## Metabolites detected in fasted skeletal muscle of obese women (human, HILIC negative-mode LC-MS)

Skeletal muscle was sampled from women with obesity in the fasted state, before they drank a glucose load in an oral glucose tolerance test. The pilot study examines muscle glycolytic and TCA-cycle intermediates and amino acids in relation to metabolic inflexibility. This is the impaired switch from fat to glucose oxidation when glucose and insulin rise, and it is thought to contribute to type 2 diabetes. Polar metabolites were measured by hydrophilic-interaction chromatography with negative-ion mass spectrometry.

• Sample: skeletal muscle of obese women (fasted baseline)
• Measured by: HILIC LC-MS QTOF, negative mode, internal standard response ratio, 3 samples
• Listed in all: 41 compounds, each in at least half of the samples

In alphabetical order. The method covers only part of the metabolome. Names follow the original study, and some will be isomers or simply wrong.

• Arginine  seen in 2 of 3
• Asparagine
• Aspartic acid
• Creatine
• Creatinine
• GDP  seen in 2 of 3
• Glutamic acid
• Glutamine
• Glutathione
• Glutathione disulfide
• Glycerol 3-phosphate
• GMP
• Histidine
• IMP
• Inosine
• Isoleucine
• Lysine
• Methionine
• N-Acetylglucosamine 1-phosphate
• Oleic acid
• Palmitic acid
• Pantothenic acid
• PC 34:2
• PE 18:2_20:4
• Phenylalanine
• Phosphocreatine
• Phosphoserine
• PI 38:4
• Proline
• PS 38:4
• PS 40:6
• Stearic acid
• Taurine
• Threonine
• UDP
• UDP-glucose
• UDP-glucuronic acid
• UDP-N-acetylglucosamine
• UTP
• Valine
• Xanthine  seen in 2 of 3

The list records which metabolites were detected and says nothing about relative amounts. It includes phosphocreatine and creatine, which buffer ATP in muscle, and purine nucleotides and their breakdown products (IMP, GMP, GDP, inosine, xanthine). UDP-glucose, the donor for glycogen synthesis, was also detected.